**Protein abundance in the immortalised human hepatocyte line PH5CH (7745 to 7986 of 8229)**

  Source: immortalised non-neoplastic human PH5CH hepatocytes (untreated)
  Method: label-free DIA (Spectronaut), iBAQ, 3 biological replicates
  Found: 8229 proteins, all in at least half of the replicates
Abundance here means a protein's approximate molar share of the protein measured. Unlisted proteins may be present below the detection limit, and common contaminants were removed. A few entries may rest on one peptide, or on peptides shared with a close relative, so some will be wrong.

| rank | gene | description | amount (ppm) |
| --- | --- | --- | --- |
| 7745 | TNIP2 | TNFAIP3-interacting protein 2 | 0.23 |
| 7746 | TMEM59 | Transmembrane protein 59 | 0.23 |
| 7747 | ZNF131 | Zinc finger protein 131 | 0.23 |
| 7748 | FMO4 | Dimethylaniline monooxygenase [N-oxide-forming] 4 | 0.23 |
| 7749 | TSPAN13 | Tetraspanin-13 | 0.23 |
| 7750 | SLC7A2 | Cationic amino acid transporter 2 | 0.23 |
| 7751 | LY6K | Lymphocyte antigen 6K | 0.23 |
| 7752 | ANKRD11 | Ankyrin repeat domain-containing protein 11 | 0.23 |
| 7753 | ITGA9 | Integrin alpha-9 | 0.23 |
| 7754 | C2 | Complement C2 | 0.23 |
| 7755 | N4BP2 | NEDD4-binding protein 2 | 0.23 |
| 7756 | CP | Ceruloplasmin | 0.23 |
| 7757 | SCN7A | Sodium channel protein type 7 subunit alpha | 0.22 |
| 7758 | SNX19 | Sorting nexin-19 | 0.22 |
| 7759 | KIF27 | Kinesin-like protein KIF27 | 0.22 |
| 7760 | USP30 | Ubiquitin carboxyl-terminal hydrolase 30 | 0.22 |
| 7761 | PLCG2 | 1-phosphatidylinositol 4,5-bisphosphate phosphodiesterase gamma-2 | 0.22 |
| 7762 | FGFR4 | Fibroblast growth factor receptor 4 | 0.22 |
| 7763 | ABCB11 | Bile salt export pump | 0.22 |
| 7764 | ALPL | Alkaline phosphatase, tissue-nonspecific isozyme | 0.22 |
| 7765 | CFAP54 | Cilia- and flagella-associated protein 54 | 0.22 |
| 7766 | ERICH1 | Glutamate-rich protein 1 | 0.22 |
| 7767 | GRAMD2B | GRAM domain-containing protein 2B | 0.22 |
| 7768 | SLC25A42 | Mitochondrial coenzyme A transporter SLC25A42 | 0.22 |
| 7769 | HOMEZ | Homeobox and leucine zipper protein Homez | 0.22 |
| 7770 | TRDN | Triadin | 0.22 |
| 7771 | WHR1 | Winged helix repair factor 1 | 0.22 |
| 7772 | TNFAIP3 | Tumor necrosis factor alpha-induced protein 3 | 0.22 |
| 7773 | TRPM4 | Transient receptor potential cation channel subfamily M member 4 | 0.22 |
| 7774 | ATAD3C | ATPase family AAA domain-containing protein 3C | 0.21 |
| 7775 | ASB7 | Ankyrin repeat and SOCS box protein 7 | 0.21 |
| 7776 | RIN2 | Ras and Rab interactor 2 | 0.21 |
| 7777 | BTK | Tyrosine-protein kinase BTK | 0.21 |
| 7778 | CHD9 | Chromodomain-helicase-DNA-binding protein 9 | 0.21 |
| 7779 | ENGASE | Cytosolic endo-beta-N-acetylglucosaminidase | 0.21 |
| 7780 | CABLES1 | CDK5 and ABL1 enzyme substrate 1 | 0.21 |
| 7781 | RNPC3 | RNA-binding region-containing protein 3 | 0.21 |
| 7782 | GAS2L3 | GAS2-like protein 3 | 0.21 |
| 7783 | PLK4 | Serine/threonine-protein kinase PLK4 | 0.21 |
| 7784 | MCF2L | Guanine nucleotide exchange factor DBS | 0.21 |
| 7785 | ZNF696 | Zinc finger protein 696 | 0.21 |
| 7786 | SMPDL3B | Acid sphingomyelinase-like phosphodiesterase 3b | 0.21 |
| 7787 | WNT5A | Protein Wnt-5a | 0.21 |
| 7788 | DOCK8 | Dedicator of cytokinesis protein 8 | 0.21 |
| 7789 | DCAF10 | DDB1- and CUL4-associated factor 10 | 0.21 |
| 7790 | UBXN2B | UBX domain-containing protein 2B | 0.21 |
| 7791 | COMP | Cartilage oligomeric matrix protein | 0.21 |
| 7792 | NPHP3 | Nephrocystin-3 | 0.21 |
| 7793 | CRPPA | D-ribitol-5-phosphate cytidylyltransferase | 0.2 |
| 7794 | ZC3H10 | Zinc finger CCCH domain-containing protein 10 | 0.2 |
| 7795 | INO80B | INO80 complex subunit B | 0.2 |
| 7796 | DCLK2 | Serine/threonine-protein kinase DCLK2 | 0.2 |
| 7797 | SLC9A7 | Sodium/hydrogen exchanger 7 | 0.2 |
| 7798 | LIPC | Hepatic triacylglycerol lipase | 0.2 |
| 7799 | STAR | Steroidogenic acute regulatory protein, mitochondrial | 0.2 |
| 7800 | CNNM2 | Metal transporter CNNM2 | 0.2 |
| 7801 | MARF1 | Meiosis regulator and mRNA stability factor 1 | 0.2 |
| 7802 | TNFAIP1 | BTB/POZ domain-containing adapter for CUL3-mediated RhoA degradation protein 2 | 0.2 |
| 7803 | MSANTD7 | Myb/SANT-like DNA-binding domain-containing protein 7 | 0.2 |
| 7804 | GMFG | Glia maturation factor gamma | 0.2 |
| 7805 | PIAS3 | E3 SUMO-protein ligase PIAS3 | 0.19 |
| 7806 | FGFRL1 | Fibroblast growth factor receptor-like 1 | 0.19 |
| 7807 | SORCS3 | VPS10 domain-containing receptor SorCS3 | 0.19 |
| 7808 | RGS3 | Regulator of G-protein signaling 3 | 0.19 |
| 7809 | PTPRS | Receptor-type tyrosine-protein phosphatase S | 0.19 |
| 7810 | GALNT5 | Polypeptide N-acetylgalactosaminyltransferase 5 | 0.19 |
| 7811 | TBX18 | T-box transcription factor TBX18 | 0.19 |
| 7812 | BTN2A2 | Butyrophilin subfamily 2 member A2 | 0.19 |
| 7813 | TMEM131L | Transmembrane protein 131-like | 0.19 |
| 7814 | MAP9 | Microtubule-associated protein 9 | 0.19 |
| 7815 | ADAT1 | tRNA-specific adenosine deaminase 1 | 0.19 |
| 7816 | CORO2B | Coronin-2B | 0.19 |
| 7817 | LMF1 | Lipase maturation factor 1 | 0.19 |
| 7818 | B4GALT3 | Beta-1,4-galactosyltransferase 3 | 0.19 |
| 7819 | POLR3GL | DNA-directed RNA polymerase III subunit RPC7-like | 0.19 |
| 7820 | ANKRD30B | Ankyrin repeat domain-containing protein 30B | 0.19 |
| 7821 | PCDHA2 | Protocadherin alpha-2 | 0.19 |
| 7822 | EPHB6 | Ephrin type-B receptor 6 | 0.19 |
| 7823 | GBP7 | Guanylate-binding protein 7 | 0.18 |
| 7824 | ATP9A | Probable phospholipid-transporting ATPase IIA | 0.18 |
| 7825 | METTL18 | Histidine protein methyltransferase 1 homolog | 0.18 |
| 7826 | FASTK | Fas-activated serine/threonine kinase | 0.18 |
| 7827 | MBTPS1 | Membrane-bound transcription factor site-1 protease | 0.18 |
| 7828 | LTBP2 | Latent-transforming growth factor beta-binding protein 2 | 0.18 |
| 7829 | TMEM168 | Transmembrane protein 168 | 0.18 |
| 7830 | NBEAL1 | Neurobeachin-like protein 1 | 0.18 |
| 7831 | IFI44 | Interferon-induced protein 44 | 0.18 |
| 7832 | ATXN1 | Ataxin-1 | 0.18 |
| 7833 | MTRF1 | Peptide chain release factor 1, mitochondrial | 0.18 |
| 7834 | CDH23 | Cadherin-23 | 0.18 |
| 7835 | MYO9A | Unconventional myosin-IXa | 0.18 |
| 7836 | CC2D2A | Coiled-coil and C2 domain-containing protein 2A | 0.18 |
| 7837 | BICRA | BRD4-interacting chromatin-remodeling complex-associated protein | 0.18 |
| 7838 | ADCY10 | Adenylate cyclase type 10 | 0.18 |
| 7839 | MYT1L | Myelin transcription factor 1-like protein | 0.18 |
| 7840 | PCGF2 | Polycomb group RING finger protein 2 | 0.18 |
| 7841 | DOCK4 | Dedicator of cytokinesis protein 4 | 0.18 |
| 7842 | SLFN14 | Protein SLFN14 | 0.18 |
| 7843 | BMP1 | Bone morphogenetic protein 1 | 0.18 |
| 7844 | MINDY2 | Ubiquitin carboxyl-terminal hydrolase MINDY-2 | 0.18 |
| 7845 | RLF | Zinc finger protein Rlf | 0.18 |
| 7846 | AOPEP | Aminopeptidase O | 0.18 |
| 7847 | TBC1D8 | TBC1 domain family member 8 | 0.17 |
| 7848 | RHBDF2 | Inactive rhomboid protein 2 | 0.17 |
| 7849 | TMCC1 | Transmembrane and coiled-coil domains protein 1 | 0.17 |
| 7850 | DES | Desmin | 0.17 |
| 7851 | GPANK1 | G patch domain and ankyrin repeat-containing protein 1 | 0.17 |
| 7852 | FAM118A | Protein FAM118A | 0.17 |
| 7853 | ALX4 | Homeobox protein aristaless-like 4 | 0.17 |
| 7854 | ICE1 | Little elongation complex subunit 1 | 0.17 |
| 7855 | MTSS1 | Protein MTSS 1 | 0.17 |
| 7856 | SNX29 | Sorting nexin-29 | 0.17 |
| 7857 | RNASEL | 2-5A-dependent ribonuclease | 0.17 |
| 7858 | HMBOX1 | Homeobox-containing protein 1 | 0.17 |
| 7859 | HEATR5A | HEAT repeat-containing protein 5A | 0.17 |
| 7860 | TEP1 | Telomerase protein component 1 | 0.17 |
| 7861 | C1RL | Complement C1r subcomponent-like protein | 0.17 |
| 7862 | SMCR8 | Guanine nucleotide exchange protein SMCR8 | 0.17 |
| 7863 | ZNF219 | Zinc finger protein 219 | 0.17 |
| 7864 | CDH13 | Cadherin-13 | 0.17 |
| 7865 | PPIP5K1 | Inositol hexakisphosphate and diphosphoinositol-pentakisphosphate kinase 1 | 0.17 |
| 7866 | NECTIN3 | Nectin-3 | 0.16 |
| 7867 | EDEM2 | ER degradation-enhancing alpha-mannosidase-like protein 2 | 0.16 |
| 7868 | JAK2 | Tyrosine-protein kinase JAK2 | 0.16 |
| 7869 | PEAR1 | Platelet endothelial aggregation receptor 1 | 0.16 |
| 7870 | GNPTAB | N-acetylglucosamine-1-phosphotransferase subunits alpha/beta | 0.16 |
| 7871 | ADPRH | ADP-ribosylhydrolase ARH1 | 0.16 |
| 7872 | H2BC12L | Histone H2B type F-S | 0.16 |
| 7873 | STON2 | Stonin-2 | 0.16 |
| 7874 | ZNF76 | Zinc finger protein 76 | 0.16 |
| 7875 | IQSEC2 | IQ motif and SEC7 domain-containing protein 2 | 0.16 |
| 7876 | ZMIZ1 | Zinc finger MIZ domain-containing protein 1 | 0.16 |
| 7877 | GPBP1L1 | Vasculin-like protein 1 | 0.16 |
| 7878 | LACC1 | Purine nucleoside phosphorylase LACC1 | 0.16 |
| 7879 | CYP2C8 | Cytochrome P450 2C8 | 0.16 |
| 7880 | UBN2 | Ubinuclein-2 | 0.16 |
| 7881 | TFEB | Transcription factor EB | 0.16 |
| 7882 | MBLAC1 | Metallo-beta-lactamase domain-containing protein 1 | 0.16 |
| 7883 | ZNF503 | Zinc finger protein 503 | 0.16 |
| 7884 | KAZN | Kazrin | 0.16 |
| 7885 | HECTD4 | Probable E3 ubiquitin-protein ligase HECTD4 | 0.16 |
| 7886 | CLBA1 | Uncharacterized protein CLBA1 | 0.16 |
| 7887 | MFSD3 | Major facilitator superfamily domain-containing protein 3 | 0.16 |
| 7888 | PFKFB4 | 6-phosphofructo-2-kinase/fructose-2,6-bisphosphatase 4 | 0.16 |
| 7889 | AKNA | Microtubule organization protein AKNA | 0.16 |
| 7890 | RIPOR2 | Rho family-interacting cell polarization regulator 2 | 0.16 |
| 7891 | ABLIM3 | Actin-binding LIM protein 3 | 0.15 |
| 7892 | TTN | Titin | 0.15 |
| 7893 | WASH6P | WAS protein family homolog 6 | 0.15 |
| 7894 | ZNF883 | Zinc finger protein 883 | 0.15 |
| 7895 | FHDC1 | FH2 domain-containing protein 1 | 0.15 |
| 7896 | HES1 | Transcription factor HES-1 | 0.15 |
| 7897 | STMN3 | Stathmin-3 | 0.15 |
| 7898 | PLXNC1 | Plexin-C1 | 0.15 |
| 7899 | BRCA2 | Breast cancer type 2 susceptibility protein | 0.15 |
| 7900 | SEMA3B | Semaphorin-3B | 0.15 |
| 7901 | DTNB | Dystrobrevin beta | 0.15 |
| 7902 | THEMIS2 | Protein THEMIS2 | 0.15 |
| 7903 | LRRC28 | Leucine-rich repeat-containing protein 28 | 0.15 |
| 7904 | LRRC8C | Volume-regulated anion channel subunit LRRC8C | 0.15 |
| 7905 | COP1 | E3 ubiquitin-protein ligase COP1 | 0.15 |
| 7906 | TBX3 | T-box transcription factor TBX3 | 0.15 |
| 7907 | ZC3H6 | Zinc finger CCCH domain-containing protein 6 | 0.15 |
| 7908 | MYPN | Myopalladin | 0.15 |
| 7909 | NSD1 | Histone-lysine N-methyltransferase, H3 lysine-36 specific | 0.15 |
| 7910 | KIF4B | Chromosome-associated kinesin KIF4B | 0.14 |
| 7911 | SLC2A8 | Solute carrier family 2, facilitated glucose transporter member 8 | 0.14 |
| 7912 | WDFY3 | WD repeat and FYVE domain-containing protein 3 | 0.14 |
| 7913 | ZNF532 | Zinc finger protein 532 | 0.14 |
| 7914 | CAPN8 | Calpain-8 | 0.14 |
| 7915 | KLF13 | Krueppel-like factor 13 | 0.14 |
| 7916 | ABCA3 | Phospholipid-transporting ATPase ABCA3 | 0.14 |
| 7917 | SCARA3 | Scavenger receptor class A member 3 | 0.14 |
| 7918 | MYSM1 | Deubiquitinase MYSM1 | 0.14 |
| 7919 | NUDT18 | 8-oxo-dGDP phosphatase NUDT18 | 0.14 |
| 7920 | ZMAT3 | Zinc finger matrin-type protein 3 | 0.14 |
| 7921 | DNAAF2 | Protein kintoun | 0.14 |
| 7922 | GGNBP2 | Gametogenetin-binding protein 2 | 0.14 |
| 7923 | RAPGEF1 | Rap guanine nucleotide exchange factor 1 | 0.14 |
| 7924 | KIAA1549 | UPF0606 protein KIAA1549 | 0.14 |
| 7925 | SLC46A1 | Proton-coupled folate transporter | 0.14 |
| 7926 | STX11 | Syntaxin-11 | 0.14 |
| 7927 | MLXIP | MLX-interacting protein | 0.13 |
| 7928 | FAM234B | Protein FAM234B | 0.13 |
| 7929 | DGKQ | Diacylglycerol kinase theta | 0.13 |
| 7930 | ALDH8A1 | 2-aminomuconic semialdehyde dehydrogenase | 0.13 |
| 7931 | ZCCHC13 | Zinc finger CCHC domain-containing protein 13 | 0.13 |
| 7932 | P2RX4 | P2X purinoceptor 4 | 0.13 |
| 7933 | TPPP3 | Tubulin polymerization-promoting protein family member 3 | 0.13 |
| 7934 | CSF1 | Macrophage colony-stimulating factor 1 | 0.13 |
| 7935 | TEX15 | Testis-expressed protein 15 | 0.13 |
| 7936 | PTK2B | Protein-tyrosine kinase 2-beta | 0.13 |
| 7937 | CHD6 | Chromodomain-helicase-DNA-binding protein 6 | 0.13 |
| 7938 | EYA4 | Protein phosphatase EYA4 | 0.13 |
| 7939 | ADAM19 | Disintegrin and metalloproteinase domain-containing protein 19 | 0.13 |
| 7940 | DENND5B | DENN domain-containing protein 5B | 0.13 |
| 7941 | OLFML2A | Olfactomedin-like protein 2A | 0.13 |
| 7942 | PIK3CD | Phosphatidylinositol 4,5-bisphosphate 3-kinase catalytic subunit delta isoform | 0.13 |
| 7943 | EVL | Ena/VASP-like protein | 0.13 |
| 7944 | RILP | Rab-interacting lysosomal protein | 0.13 |
| 7945 | RNF123 | E3 ubiquitin-protein ligase RNF123 | 0.13 |
| 7946 | PTPN18 | Tyrosine-protein phosphatase non-receptor type 18 | 0.13 |
| 7947 | NRG1 | Pro-neuregulin-1, membrane-bound isoform | 0.13 |
| 7948 | KLHL21 | Kelch-like protein 21 | 0.13 |
| 7949 | CLMP | CXADR-like membrane protein | 0.13 |
| 7950 | PRUNE2 | Protein prune homolog 2 | 0.13 |
| 7951 | DOK2 | Docking protein 2 | 0.13 |
| 7952 | CLOCK | Circadian locomoter output cycles protein kaput | 0.13 |
| 7953 | SLC36A1 | Proton-coupled amino acid transporter 1 | 0.13 |
| 7954 | ZNF479 | Zinc finger protein 479 | 0.13 |
| 7955 | OR9A1P | Olfactory receptor 9A1 | 0.13 |
| 7956 | ZNF124 | Zinc finger protein 124 | 0.13 |
| 7957 | SLC38A9 | Neutral amino acid transporter 9 | 0.12 |
| 7958 | ZC3H12A | Endoribonuclease ZC3H12A | 0.12 |
| 7959 | HACE1 | E3 ubiquitin-protein ligase HACE1 | 0.12 |
| 7960 | SRD5A3 | Polyprenal reductase | 0.12 |
| 7961 | PRIMPOL | DNA-directed primase/polymerase protein | 0.12 |
| 7962 | KIAA0825 | Uncharacterized protein KIAA0825 | 0.12 |
| 7963 | PPP2R3A | Serine/threonine-protein phosphatase 2A regulatory subunit B'' subunit alpha | 0.12 |
| 7964 | ZNF655 | Zinc finger protein 655 | 0.12 |
| 7965 | ADCY3 | Adenylate cyclase type 3 | 0.12 |
| 7966 | FSTL5 | Follistatin-related protein 5 | 0.12 |
| 7967 | ASPM | Abnormal spindle-like microcephaly-associated protein | 0.12 |
| 7968 | CCDC18 | Coiled-coil domain-containing protein 18 | 0.12 |
| 7969 | ZBED4 | Zinc finger BED domain-containing protein 4 | 0.12 |
| 7970 | EXPH5 | Exophilin-5 | 0.12 |
| 7971 | FYN | Tyrosine-protein kinase Fyn | 0.12 |
| 7972 | NEFH | Neurofilament heavy polypeptide | 0.12 |
| 7973 | WWC3 | Protein WWC3 | 0.12 |
| 7974 | TSTD2 | Thiosulfate sulfurtransferase/rhodanese-like domain-containing protein 2 | 0.12 |
| 7975 | KBTBD7 | Kelch repeat and BTB domain-containing protein 7 | 0.11 |
| 7976 | ST3GAL5 | Lactosylceramide alpha-2,3-sialyltransferase | 0.11 |
| 7977 | LYSMD3 | LysM and putative peptidoglycan-binding domain-containing protein 3 | 0.11 |
| 7978 | SOCS2 | Suppressor of cytokine signaling 2 | 0.11 |
| 7979 | OGFOD2 | 2-oxoglutarate and iron-dependent oxygenase domain-containing protein 2 | 0.11 |
| 7980 | RUNX3 | Runt-related transcription factor 3 | 0.11 |
| 7981 | FAM200C | Protein FAM200C | 0.11 |
| 7982 | ADNP2 | Activity-dependent neuroprotector homeobox protein 2 | 0.11 |
| 7983 | SENP5 | Sentrin-specific protease 5 | 0.11 |
| 7984 | COA8 | Cytochrome c oxidase assembly factor 8 | 0.11 |
| 7985 | SLC12A6 | Solute carrier family 12 member 6 | 0.11 |
| 7986 | MAP3K1 | Mitogen-activated protein kinase kinase kinase 1 | 0.11 |